RDM1 (Protein RDM1), Arabidopsis thaliana

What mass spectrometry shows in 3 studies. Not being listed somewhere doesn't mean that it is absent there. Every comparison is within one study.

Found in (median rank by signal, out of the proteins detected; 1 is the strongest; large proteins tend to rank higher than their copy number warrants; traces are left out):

* cultured cells [rank 1700 of 2800 (1 study)]
* whole plant [rank 4400 of 10000 (1 study)]

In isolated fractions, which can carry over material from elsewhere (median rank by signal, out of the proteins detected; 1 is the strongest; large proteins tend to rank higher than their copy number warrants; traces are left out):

* cell suspension culture, soluble fraction [rank 1500 of 6000 (1 study)]